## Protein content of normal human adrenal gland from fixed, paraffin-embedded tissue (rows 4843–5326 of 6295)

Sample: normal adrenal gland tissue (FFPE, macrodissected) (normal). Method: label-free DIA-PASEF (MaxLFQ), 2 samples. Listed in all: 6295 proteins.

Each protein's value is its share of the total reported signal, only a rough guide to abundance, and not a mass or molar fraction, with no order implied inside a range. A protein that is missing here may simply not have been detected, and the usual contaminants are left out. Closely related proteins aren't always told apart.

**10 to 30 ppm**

| gene | name |
| --- | --- |
| AAMP | Angio-associated migratory cell protein |
| ABCA1 | Phospholipid-transporting ATPase ABCA1 |
| ABCA6 | ATP-binding cassette sub-family A member 6 |
| ABCC1 | Multidrug resistance-associated protein 1 |
| ABL1 | Tyrosine-protein kinase ABL1 |
| ACBD6 | Acyl-CoA-binding domain-containing protein 6 |
| ACOX3 | Peroxisomal acyl-coenzyme A oxidase 3 |
| ACSBG1 | Long-chain-fatty-acid--CoA ligase ACSBG1 |
| ADA2 | Adenosine deaminase 2 |
| ADAMTSL4 | ADAMTS-like protein 4 |
| ADAP2 | Arf-GAP with dual PH domain-containing protein 2 |
| ADISSP | Adipose-secreted signaling protein |
| ADPRH | ADP-ribosylhydrolase ARH1 |
| AGAP3 | Arf-GAP with GTPase, ANK repeat and PH domain-containing protein 3 |
| AKAP8L | A-kinase anchor protein 8-like |
| AKT3 | RAC-gamma serine/threonine-protein kinase |
| ALKBH7 | Alpha-ketoglutarate-dependent dioxygenase alkB homolog 7, mitochondrial |
| ALOX15B | Polyunsaturated fatty acid lipoxygenase ALOX15B |
| ALOX5 | Polyunsaturated fatty acid 5-lipoxygenase |
| AMDHD1 | Probable imidazolonepropionase |
| AMZ2 | Archaemetzincin-2 |
| ANK3 | Ankyrin-3 |
| ANKIB1 | Ankyrin repeat and IBR domain-containing protein 1 |
| ANKRD28 | Serine/threonine-protein phosphatase 6 regulatory ankyrin repeat subunit A |
| ANKRD44 | Serine/threonine-protein phosphatase 6 regulatory ankyrin repeat subunit B |
| AP3S2 | AP-3 complex subunit sigma-2 |
| AP5B1 | AP-5 complex subunit beta-1 |
| APOBEC3F | DNA dC->dU-editing enzyme APOBEC-3F |
| ARHGAP10 | Rho GTPase-activating protein 10 |
| ARHGAP15 | Rho GTPase-activating protein 15 |
| ARHGAP21 | Rho GTPase-activating protein 21 |
| ARHGAP27 | Rho GTPase-activating protein 27 |
| ARHGAP9 | Rho GTPase-activating protein 9 |
| ARID1A | AT-rich interactive domain-containing protein 1A |
| ARID1B | AT-rich interactive domain-containing protein 1B |
| ARL5A | ADP-ribosylation factor-like protein 5A |
| ASCC1 | Activating signal cointegrator 1 complex subunit 1 |
| ASTN1 | Astrotactin-1 |
| ATE1 | Arginyl-tRNA--protein transferase 1 |
| ATG4B | Cysteine protease ATG4B |
| ATP6V1F | V-type proton ATPase subunit F |
| ATR | Serine/threonine-protein kinase ATR |
| AUNIP | Aurora kinase A- and ninein-interacting protein |
| BAG1 | BAG family molecular chaperone regulator 1 |
| BCR | Breakpoint cluster region protein |
| BDH1 | D-beta-hydroxybutyrate dehydrogenase, mitochondrial |
| BID | BH3-interacting domain death agonist |
| BOP1 | Ribosome biogenesis protein BOP1 |
| BRAF | Serine/threonine-protein kinase B-raf |
| BSPRY | B box and SPRY domain-containing protein |
| C17orf75 | Protein Njmu-R1 |
| C19orf47 | Uncharacterized protein C19orf47 |
| C19orf53 | Leydig cell tumor 10 kDa protein homolog |
| CA13 | Carbonic anhydrase 13 |
| CA3 | Carbonic anhydrase 3 |
| CASC3 | Protein CASC3 |
| CASP4 | Caspase-4 |
| CBFB | Core-binding factor subunit beta |
| CC2D1A | Coiled-coil and C2 domain-containing protein 1A |
| CCDC134 | Coiled-coil domain-containing protein 134 |
| CCDC43 | Coiled-coil domain-containing protein 43 |
| CCDC8 | Coiled-coil domain-containing protein 8 |
| CCDC9 | Coiled-coil domain-containing protein 9 |
| CCNL1 | Cyclin-L1 |
| CD5L | CD5 antigen-like |
| CDK16 | Cyclin-dependent kinase 16 |
| CDK2 | Cyclin-dependent kinase 2 |
| CDR2L | Cerebellar degeneration-related protein 2-like |
| CDV3 | Protein CDV3 homolog |
| CENPE | Centromere-associated protein E |
| CEP192 | Centrosomal protein of 192 kDa |
| CHD1L | Chromodomain-helicase-DNA-binding protein 1-like |
| CHMP1A | Charged multivesicular body protein 1a |
| CIT | Citron Rho-interacting kinase |
| CKLF | Chemokine-like factor |
| CLIC5 | Chloride intracellular channel protein 5 |
| CMC2 | COX assembly mitochondrial protein 2 homolog |
| COMMD1 | COMM domain-containing protein 1 |
| COMMD4 | COMM domain-containing protein 4 |
| CPEB4 | Cytoplasmic polyadenylation element-binding protein 4 |
| CRLF3 | Cytokine receptor-like factor 3 |
| CTIF | CBP80/20-dependent translation initiation factor |
| CTU1 | Cytoplasmic tRNA 2-thiolation protein 1 |
| CWF19L1 | CWF19-like protein 1 |
| CYB5R2 | NADH-cytochrome b5 reductase 2 |
| CYTH3 | Cytohesin-3 |
| DCP1A | mRNA-decapping enzyme 1A |
| DDI2 | Protein DDI1 homolog 2 |
| DDX31 | ATP-dependent DNA helicase DDX31 |
| DDX41 | Probable ATP-dependent RNA helicase DDX41 |
| DDX51 | ATP-dependent RNA helicase DDX51 |
| DGCR6L | Protein DGCR6L |
| DHPS | Deoxyhypusine synthase |
| DHX40 | Probable ATP-dependent RNA helicase DHX40 |
| DHX58 | ATP-dependent RNA helicase DHX58 |
| DIMT1 | Dimethyladenosine transferase |
| DIP2A | Disco-interacting protein 2 homolog A |
| DLG2 | Disks large homolog 2 |
| DLGAP4 | Disks large-associated protein 4 |
| DMAC2 | Distal membrane-arm assembly complex protein 2 |
| DNAAF5 | Dynein axonemal assembly factor 5 |
| DNAJC1 | DnaJ homolog subfamily C member 1 |
| DNAJC9 | DnaJ homolog subfamily C member 9 |
| DNASE2 | Deoxyribonuclease-2-alpha |
| DNMT1 | DNA (cytosine-5)-methyltransferase 1 |
| DPM3 | Dolichol-phosphate mannosyltransferase subunit 3 |
| DPP8 | Dipeptidyl peptidase 8 |
| DPY30 | Protein dpy-30 homolog |
| DYNLT3 | Dynein light chain Tctex-type 3 |
| ECM1 | Extracellular matrix protein 1 |
| EIF2D | Eukaryotic translation initiation factor 2D |
| EIF4E2 | Eukaryotic translation initiation factor 4E type 2 |
| EIPR1 | EARP and GARP complex-interacting protein 1 |
| ELP4 | Elongator complex protein 4 |
| ENTPD5 | Nucleoside diphosphate phosphatase ENTPD5 |
| EP300 | Histone acetyltransferase p300 |
| ERCC2 | General transcription and DNA repair factor IIH helicase subunit XPD |
| EXOSC7 | Exosome complex component RRP42 |
| F7 | Coagulation factor VII |
| FAM107A | Actin-associated protein FAM107A |
| FARP2 | FERM, ARHGEF and pleckstrin domain-containing protein 2 |
| FBXL18 | F-box/LRR-repeat protein 18 |
| FBXL20 | F-box/LRR-repeat protein 20 |
| FBXL8 | F-box/LRR-repeat protein 8 |
| FBXO6 | F-box only protein 6 |
| FCGR3A | Low affinity immunoglobulin gamma Fc region receptor III-A |
| FCN3 | Ficolin-3 |
| FDX2 | Ferredoxin-2, mitochondrial |
| FER | Tyrosine-protein kinase Fer |
| FKBP7 | Peptidyl-prolyl cis-trans isomerase FKBP7 |
| FMO5 | Flavin-containing monooxygenase 5 |
| FNBP1L | Formin-binding protein 1-like |
| FOXRED1 | FAD-dependent oxidoreductase domain-containing protein 1 |
| FPGS | Folylpolyglutamate synthase, mitochondrial |
| FPGT | Fucose-1-phosphate guanylyltransferase |
| GABARAPL1 | Gamma-aminobutyric acid receptor-associated protein-like 1 |
| GALNT1 | Polypeptide N-acetylgalactosaminyltransferase 1 |
| GGACT | Gamma-glutamylaminecyclotransferase |
| GIMAP8 | GTPase IMAP family member 8 |
| GK | Glycerol kinase |
| GMFG | Glia maturation factor gamma |
| GNL3L | Guanine nucleotide-binding protein-like 3-like protein |
| GOLGA7 | Golgin subfamily A member 7 |
| GPAT4 | Glycerol-3-phosphate acyltransferase 4 |
| GPC6 | Glypican-6 |
| GPN1 | GPN-loop GTPase 1 |
| GPR89A/GPR89B | Golgi pH regulator A |
| GPRASP2 | G-protein coupled receptor-associated sorting protein 2 |
| GPX8 | Probable glutathione peroxidase 8 |
| GRB14 | Growth factor receptor-bound protein 14 |
| GSK3A | Glycogen synthase kinase-3 alpha |
| GSK3B | Glycogen synthase kinase-3 beta |
| GTF2E2 | Transcription initiation factor IIE subunit beta |
| GTF2H1 | General transcription factor IIH subunit 1 |
| GTF2H4 | General transcription factor IIH subunit 4 |
| GUCY1B1 | Guanylate cyclase soluble subunit beta-1 |
| H1-1 | Histone H1.1 |
| HACD2 | Very-long-chain (3R)-3-hydroxyacyl-CoA dehydratase 2 |
| HDAC6 | Protein deacetylase HDAC6 |
| HDAC7 | Histone deacetylase 7 |
| HEATR1 | HEAT repeat-containing protein 1 |
| HEATR6 | HEAT repeat-containing protein 6 |
| HLA-DPA1 | HLA class II histocompatibility antigen, DP alpha 1 chain |
| HMBOX1 | Homeobox-containing protein 1 |
| HOMER3 | Homer protein homolog 3 |
| HOOK1 | Protein Hook homolog 1 |
| HPR | Haptoglobin-related protein |
| HSPA14 | Heat shock 70 kDa protein 14 |
| IER3IP1 | Immediate early response 3-interacting protein 1 |
| IFIT3 | Interferon-induced protein with tetratricopeptide repeats 3 |
| IFT122 | Intraflagellar transport protein 122 homolog |
| IGF2 | Insulin-like growth factor 2 |
| IGFBP3 | Insulin-like growth factor-binding protein 3 |
| IGHV1-46 | Immunoglobulin heavy variable 1-46 |
| IGKV2-40/IGKV2D-40 | Immunoglobulin kappa variable 2-40 |
| IGLL1 | Immunoglobulin lambda-like polypeptide 1 |
| ILKAP | Integrin-linked kinase-associated serine/threonine phosphatase 2C |
| IMP3 | U3 small nucleolar ribonucleoprotein protein IMP3 |
| INPP5D | Phosphatidylinositol 3,4,5-trisphosphate 5-phosphatase 1 |
| INTS1 | Integrator complex subunit 1 |
| INTS14 | Integrator complex subunit 14 |
| IRAK4 | Interleukin-1 receptor-associated kinase 4 |
| IRF2 | Interferon regulatory factor 2 |
| IRF2BP1 | Interferon regulatory factor 2-binding protein 1 |
| IRF2BP2 | Interferon regulatory factor 2-binding protein 2 |
| ISCA1 | Iron-sulfur cluster assembly 1 homolog, mitochondrial |
| JMJD7 | Bifunctional peptidase and (3S)-lysyl hydroxylase JMJD7 |
| KCNH1 | Voltage-gated delayed rectifier potassium channel KCNH1 |
| KCTD3 | BTB/POZ domain-containing protein KCTD3 |
| KIAA1143 | Uncharacterized protein KIAA1143 |
| KIDINS220 | Kinase D-interacting substrate of 220 kDa |
| KIF3B | Kinesin-like protein KIF3B |
| KIRREL1 | Kin of IRRE-like protein 1 |
| KLHL4 | Kelch-like protein 4 |
| KXD1 | KxDL motif-containing protein 1 |
| KYNU | Kynureninase |
| LAMTOR5 | Ragulator complex protein LAMTOR5 |
| LARP4B | La-related protein 4B |
| LAS1L | Ribosomal biogenesis protein LAS1L |
| LDAF1 | Lipid droplet assembly factor 1 |
| LILRB5 | Leukocyte immunoglobulin-like receptor subfamily B member 5 |
| LPAR1 | Lysophosphatidic acid receptor 1 |
| LRRC58 | Leucine-rich repeat-containing protein 58 |
| LRRC75A | Leucine-rich repeat-containing protein 75A |
| LRRC8A | Volume-regulated anion channel subunit LRRC8A |
| LRRC8D | Volume-regulated anion channel subunit LRRC8D |
| LRRFIP2 | Leucine-rich repeat flightless-interacting protein 2 |
| LSP1 | Lymphocyte-specific protein 1 |
| LTN1 | E3 ubiquitin-protein ligase listerin |
| MAN1A2 | Mannosyl-oligosaccharide 1,2-alpha-mannosidase IB |
| MAP2K7 | Dual specificity mitogen-activated protein kinase kinase 7 |
| MAP3K4 | Mitogen-activated protein kinase kinase kinase 4 |
| MAP4K3 | Mitogen-activated protein kinase kinase kinase kinase 3 |
| MAP4K5 | Mitogen-activated protein kinase kinase kinase kinase 5 |
| MAPK7 | Mitogen-activated protein kinase 7 |
| MBD2 | Methyl-CpG-binding domain protein 2 |
| MBP | Myelin basic protein |
| MCM5 | DNA replication licensing factor MCM5 |
| MCOLN1 | Mucolipin-1 |
| MED15 | Mediator of RNA polymerase II transcription subunit 15 |
| METTL1 | tRNA (guanine-N(7)-)-methyltransferase |
| METTL3 | N(6)-adenosine-methyltransferase catalytic subunit METTL3 |
| METTL9 | Protein-L-histidine N-pros-methyltransferase |
| MIEN1 | Migration and invasion enhancer 1 |
| MISP3 | Uncharacterized protein MISP3 |
| MMP14 | Matrix metalloproteinase-14 |
| MMRN2 | Multimerin-2 |
| MRPL21 | Large ribosomal subunit protein bL21m |
| MRPL35 | Large ribosomal subunit protein bL35m |
| MRPS10 | Small ribosomal subunit protein uS10m |
| MRPS18A | Large ribosomal subunit protein mL66 |
| MRPS24 | Small ribosomal subunit protein uS3m |
| MSMO1 | Methylsterol monooxygenase 1 |
| MT-CO1 | Cytochrome c oxidase subunit 1 |
| MTERF3 | Transcription termination factor 3, mitochondrial |
| MTHFS | 5-formyltetrahydrofolate cyclo-ligase |
| MTIF3 | Translation initiation factor IF-3, mitochondrial |
| MTRF1L | Peptide chain release factor 1-like, mitochondrial |
| MYCBP | c-Myc-binding protein |
| MYO1E | Unconventional myosin-Ie |
| NAPB | Beta-soluble NSF attachment protein |
| NBN | Nibrin |
| NCOA2 | Nuclear receptor coactivator 2 |
| NCOR1 | Nuclear receptor corepressor 1 |
| NDUFAF6 | NADH dehydrogenase (ubiquinone) complex I, assembly factor 6 |
| NEDD4 | E3 ubiquitin-protein ligase NEDD4 |
| NEGR1 | Neuronal growth regulator 1 |
| NFAT5 | Nuclear factor of activated T-cells 5 |
| NIPSNAP3B | Protein NipSnap homolog 3B |
| NKRF | NF-kappa-B-repressing factor |
| NME6 | Nucleoside diphosphate kinase 6 |
| NME7 | Nucleoside diphosphate kinase homolog 7 |
| NMT2 | Glycylpeptide N-tetradecanoyltransferase 2 |
| NOL6 | Nucleolar protein 6 |
| NOTCH2 | Neurogenic locus notch homolog protein 2 |
| NOVA2 | RNA-binding protein Nova-2 |
| NPM3 | Nucleoplasmin-3 |
| NPRL3 | GATOR1 complex protein NPRL3 |
| NR2C2AP | Nuclear receptor 2C2-associated protein |
| NR5A1 | Steroidogenic factor 1 |
| NRIP2 | Nuclear receptor-interacting protein 2 |
| NT5C3A | Cytosolic 5'-nucleotidase 3A |
| NTAN1 | Protein N-terminal asparagine amidohydrolase |
| NUDT8 | Mitochondrial coenzyme A diphosphatase NUDT8 |
| NUP50 | Nuclear pore complex protein Nup50 |
| OARD1 | ADP-ribose glycohydrolase OARD1 |
| OGFOD3 | 2-oxoglutarate and iron-dependent oxygenase domain-containing protein 3 |
| OGT | UDP-N-acetylglucosamine--peptide N-acetylglucosaminyltransferase 110 kDa subunit |
| OR2M4 | Olfactory receptor 2M4 |
| ORC5 | Origin recognition complex subunit 5 |
| OTUD4 | OTU domain-containing protein 4 |
| OTULIN | Ubiquitin thioesterase otulin |
| PALD1 | Paladin |
| PARG | Poly(ADP-ribose) glycohydrolase |
| PCBP3 | Poly(rC)-binding protein 3 |
| PCF11 | Pre-mRNA cleavage complex 2 protein Pcf11 |
| PCID2 | PCI domain-containing protein 2 |
| PCLO | Protein piccolo |
| PCNT | Pericentrin |
| PCOLCE | Procollagen C-endopeptidase enhancer 1 |
| PDZRN3 | E3 ubiquitin-protein ligase PDZRN3 |
| PENK | Proenkephalin-A |
| PEX12 | Peroxisome assembly protein 12 |
| PGGT1B | Geranylgeranyl transferase type-1 subunit beta |
| PGP | Glycerol-3-phosphate phosphatase |
| PHF2 | Lysine-specific demethylase PHF2 |
| PI4KB | Phosphatidylinositol 4-kinase beta |
| PIGU | GPI-anchor transamidase component PIGU |
| PIH1D1 | PIH1 domain-containing protein 1 |
| PIK3R1 | Phosphatidylinositol 3-kinase regulatory subunit alpha |
| PIP4P1 | Type 1 phosphatidylinositol 4,5-bisphosphate 4-phosphatase |
| PIP5K1A | Phosphatidylinositol 4-phosphate 5-kinase type-1 alpha |
| PITPNM2 | Membrane-associated phosphatidylinositol transfer protein 2 |
| PLCXD3 | PI-PLC X domain-containing protein 3 |
| PLSCR1 | Phospholipid scramblase 1 |
| PNISR | Arginine/serine-rich protein PNISR |
| PNMA8A | Paraneoplastic antigen-like protein 8A |
| PNO1 | RNA-binding protein PNO1 |
| PNPLA4 | Patatin-like phospholipase domain-containing protein 4 |
| PODN | Podocan |
| POGZ | Pogo transposable element with ZNF domain |
| POLR1G | DNA-directed RNA polymerase I subunit RPA34 |
| POLR3A | DNA-directed RNA polymerase III subunit RPC1 |
| POLR3B | DNA-directed RNA polymerase III subunit RPC2 |
| POLR3C | DNA-directed RNA polymerase III subunit RPC3 |
| POLR3D | DNA-directed RNA polymerase III subunit RPC4 |
| PPAN | Suppressor of SWI4 1 homolog |
| PPBP | Platelet basic protein |
| PPFIBP2 | Liprin-beta-2 |
| PPM1E | Protein phosphatase 1E |
| PPP1R13L | RelA-associated inhibitor |
| PPP3CC | Serine/threonine-protein phosphatase 2B catalytic subunit gamma isoform |
| PPP6R1 | Serine/threonine-protein phosphatase 6 regulatory subunit 1 |
| PRADC1 | Protease-associated domain-containing protein 1 |
| PRKAA2 | 5'-AMP-activated protein kinase catalytic subunit alpha-2 |
| PRRC2B | Protein PRRC2B |
| PRRX1 | Paired mesoderm homeobox protein 1 |
| PTPN2 | Tyrosine-protein phosphatase non-receptor type 2 |
| PTPN7 | Tyrosine-protein phosphatase non-receptor type 7 |
| PTS | 6-pyruvoyl tetrahydrobiopterin synthase |
| PUM2 | Pumilio homolog 2 |
| RAB39B | Ras-related protein Rab-39B |
| RABGEF1 | Rab5 GDP/GTP exchange factor |
| RABIF | Guanine nucleotide exchange factor MSS4 |
| RALGAPA1 | Ral GTPase-activating protein subunit alpha-1 |
| RALGAPA2 | Ral GTPase-activating protein subunit alpha-2 |
| RANBP6 | Ran-binding protein 6 |
| RAPGEF4 | Rap guanine nucleotide exchange factor 4 |
| RASA4B/RASA4 | Ras GTPase-activating protein 4B |
| RASSF2 | Ras association domain-containing protein 2 |
| RB1 | Retinoblastoma-associated protein |
| RBCK1 | RanBP-type and C3HC4-type zinc finger-containing protein 1 |
| RBL2 | Retinoblastoma-like protein 2 |
| RBM45 | RNA-binding protein 45 |
| RBPMS | RNA-binding protein with multiple splicing |
| RBSN | Rabenosyn-5 |
| RCCD1 | RCC1 domain-containing protein 1 |
| RCN2 | Reticulocalbin-2 |
| RCOR3 | REST corepressor 3 |
| RFX2 | DNA-binding protein RFX2 |
| RGL2 | Ral guanine nucleotide dissociation stimulator-like 2 |
| RGS10 | Regulator of G-protein signaling 10 |
| RIN1 | Ras and Rab interactor 1 |
| RNASE3 | Eosinophil cationic protein |
| RNF13 | E3 ubiquitin-protein ligase RNF13 |
| RNF31 | E3 ubiquitin-protein ligase RNF31 |
| ROBO1 | Roundabout homolog 1 |
| RPL38 | Large ribosomal subunit protein eL38 |
| RPUSD3 | Mitochondrial mRNA pseudouridine synthase RPUSD3 |
| RRAS2 | Ras-related protein R-Ras2 |
| RRP1 | Ribosomal RNA processing protein 1 homolog A |
| RRP1B | Ribosomal RNA processing protein 1 homolog B |
| RSF1 | Remodeling and spacing factor 1 |
| RSRC2 | Arginine/serine-rich coiled-coil protein 2 |
| SAMD9 | Sterile alpha motif domain-containing protein 9 |
| SAP30BP | SAP30-binding protein |
| SASH3 | SAM and SH3 domain-containing protein 3 |
| SCG3 | Secretogranin-3 |
| SCLY | Selenocysteine lyase |
| SCRN3 | Secernin-3 |
| SDHAF2 | Succinate dehydrogenase assembly factor 2, mitochondrial |
| SEC14L4 | SEC14-like protein 4 |
| SECISBP2L | Selenocysteine insertion sequence-binding protein 2-like |
| SEPHS1 | Selenide, water dikinase 1 |
| SF3B5 | Splicing factor 3B subunit 5 |
| SGCB | Beta-sarcoglycan |
| SH3BP1 | SH3 domain-binding protein 1 |
| SHC1 | SHC-transforming protein 1 |
| SLAIN2 | SLAIN motif-containing protein 2 |
| SLC12A7 | Solute carrier family 12 member 7 |
| SLC23A2 | Solute carrier family 23 member 2 |
| SLC30A1 | Proton-coupled zinc antiporter SLC30A1 |
| SLC33A1 | Acetyl-coenzyme A transporter 1 |
| SLC46A1 | Proton-coupled folate transporter |
| SLCO2B1 | Solute carrier organic anion transporter family member 2B1 |
| SLIT2 | Slit homolog 2 protein |
| SMARCD3 | SWI/SNF-related matrix-associated actin-dependent regulator of chromatin subfamily D member 3 |
| SMIM12 | Small integral membrane protein 12 |
| SNX8 | Sorting nexin-8 |
| SPARCL1 | SPARC-like protein 1 |
| SPATS2L | SPATS2-like protein |
| SPEN | Msx2-interacting protein |
| SPHK2 | Sphingosine kinase 2 |
| SPIN1 | Spindlin-1 |
| SPP2 | Secreted phosphoprotein 24 |
| SRBD1 | S1 RNA-binding domain-containing protein 1 |
| SREBF2 | Sterol regulatory element-binding protein 2 |
| SRGAP2 | SLIT-ROBO Rho GTPase-activating protein 2 |
| SRRM1 | Serine/arginine repetitive matrix protein 1 |
| SRXN1 | Sulfiredoxin-1 |
| SSU72 | RNA polymerase II subunit A C-terminal domain phosphatase SSU72 |
| ST3GAL4 | CMP-N-acetylneuraminate-beta-galactosamide-alpha-2,3-sialyltransferase 4 |
| STAT2 | Signal transducer and activator of transcription 2 |
| STAU2 | Double-stranded RNA-binding protein Staufen homolog 2 |
| STBD1 | Starch-binding domain-containing protein 1 |
| STEAP3 | Metalloreductase STEAP3 |
| STK10 | Serine/threonine-protein kinase 10 |
| STK38 | Serine/threonine-protein kinase 38 |
| STX5 | Syntaxin-5 |
| SURF6 | Surfeit locus protein 6 |
| TAGLN3 | Transgelin-3 |
| TANC1 | Protein TANC1 |
| TASOR | Protein TASOR |
| TBC1D1 | TBC1 domain family member 1 |
| TBCK | TBC domain-containing protein kinase-like protein |
| TERF2 | Telomeric repeat-binding factor 2 |
| TERF2IP | Telomeric repeat-binding factor 2-interacting protein 1 |
| TESC | Calcineurin B homologous protein 3 |
| TGFB1 | Transforming growth factor beta-1 proprotein |
| TGFBR3 | Transforming growth factor beta receptor type 3 |
| THOC3 | THO complex subunit 3 |
| THOC5 | THO complex subunit 5 |
| THOC7 | THO complex subunit 7 |
| TIMM10B | Mitochondrial import inner membrane translocase subunit Tim10 B |
| TMA16 | Translation machinery-associated protein 16 |
| TMCC2 | Transmembrane and coiled-coil domains protein 2 |
| TMED3 | Transmembrane emp24 domain-containing protein 3 |
| TMEM143 | Transmembrane protein 143 |
| TMEM175 | Endosomal/lysosomal proton channel TMEM175 |
| TMEM41B | Transmembrane protein 41B |
| TMEM63C | Osmosensitive cation channel TMEM63C |
| TMF1 | TATA element modulatory factor |
| TMUB1 | Transmembrane and ubiquitin-like domain-containing protein 1 |
| TOPBP1 | DNA topoisomerase 2-binding protein 1 |
| TPPP | Tubulin polymerization-promoting protein |
| TRADD | Tumor necrosis factor receptor type 1-associated DEATH domain protein |
| TRAF2 | TNF receptor-associated factor 2 |
| TRAPPC12 | Trafficking protein particle complex subunit 12 |
| TREX1 | Three-prime repair exonuclease 1 |
| TRIM2 | Tripartite motif-containing protein 2 |
| TRIM38 | E3 ubiquitin-protein ligase TRIM38 |
| TRPM4 | Transient receptor potential cation channel subfamily M member 4 |
| TTC21B | Tetratricopeptide repeat protein 21B |
| TUBGCP6 | Gamma-tubulin complex component 6 |
| TUSC2 | Tumor suppressor candidate 2 |
| TXLNG | Gamma-taxilin |
| TYW3 | tRNA wybutosine-synthesizing protein 3 homolog |
| UBAP1 | Ubiquitin-associated protein 1 |
| UBE2L6 | Ubiquitin/ISG15-conjugating enzyme E2 L6 |
| UBE3B | Ubiquitin-protein ligase E3B |
| UBLCP1 | Ubiquitin-like domain-containing CTD phosphatase 1 |
| UBP1 | Upstream-binding protein 1 |
| UBR2 | E3 ubiquitin-protein ligase UBR2 |
| UBR3 | E3 ubiquitin-protein ligase UBR3 |
| UBXN8 | UBX domain-containing protein 8 |
| UEVLD | Ubiquitin-conjugating enzyme E2 variant 3 |
| UNC13B | Protein unc-13 homolog B |
| URGCP | Up-regulator of cell proliferation |
| USP25 | Ubiquitin carboxyl-terminal hydrolase 25 |
| UTP15 | U3 small nucleolar RNA-associated protein 15 homolog |
| UTP20 | Small subunit processome component 20 homolog |
| VAV1 | Proto-oncogene vav |
| VEPH1 | Ventricular zone-expressed PH domain-containing protein homolog 1 |
| VPS37B | Vacuolar protein sorting-associated protein 37B |
| VSIR | V-type immunoglobulin domain-containing suppressor of T-cell activation |
| VSTM2L | V-set and transmembrane domain-containing protein 2-like protein |
| VSTM4 | V-set and transmembrane domain-containing protein 4 |
| WAPL | Wings apart-like protein homolog |
| WDFY2 | WD repeat and FYVE domain-containing protein 2 |
| WDR24 | GATOR2 complex protein WDR24 |
| WDR5 | WD repeat-containing protein 5 |
| WDR70 | WD repeat-containing protein 70 |
| WDR77 | Methylosome protein WDR77 |
| WDTC1 | WD and tetratricopeptide repeats protein 1 |
| WTAP | Pre-mRNA-splicing regulator WTAP |
| XPO6 | Exportin-6 |
| XRCC4 | DNA repair protein XRCC4 |
| YIPF2 | Protein YIPF2 |
| YPEL5 | Protein yippee-like 5 |
| ZBTB16 | Zinc finger and BTB domain-containing protein 16 |
| ZC3H4 | Zinc finger CCCH domain-containing protein 4 |
| ZFPL1 | Zinc finger protein-like 1 |
| ZFYVE1 | Zinc finger FYVE domain-containing protein 1 |
| ZHX2 | Zinc fingers and homeoboxes protein 2 |
| ZMIZ1 | Zinc finger MIZ domain-containing protein 1 |
| ZMYND11 | Zinc finger MYND domain-containing protein 11 |
| ZMYND8 | MYND-type zinc finger-containing chromatin reader ZMYND8 |
| ZNF148 | Zinc finger protein 148 |
| ZNF275 | Zinc finger protein 275 |
| ZNF492 | Zinc finger protein 492 |
| ZNF687 | Zinc finger protein 687 |
| ZNF747 | Zinc finger protein 747 |
| ZPR1 | Zinc finger protein ZPR1 |
| ZWINT | Outer kinetochore KNL1 complex subunit ZWINT |